**Cathelicidin-2 (CATHL2) in Gallus gallus**

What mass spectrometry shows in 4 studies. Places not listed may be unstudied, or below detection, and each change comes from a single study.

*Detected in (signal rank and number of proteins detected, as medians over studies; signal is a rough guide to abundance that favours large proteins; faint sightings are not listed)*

- breast muscle  no. 190 of 400 (1 study)
- brain  no. 1100 of 6300 (1 study)
- liver  no. 3300 of 5300 (1 study)

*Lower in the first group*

- blood plasma of Ross 308 broiler chickens | resilient vs susceptible birds, 48 h after H7N1 HPAIV infection | 13× (n=2)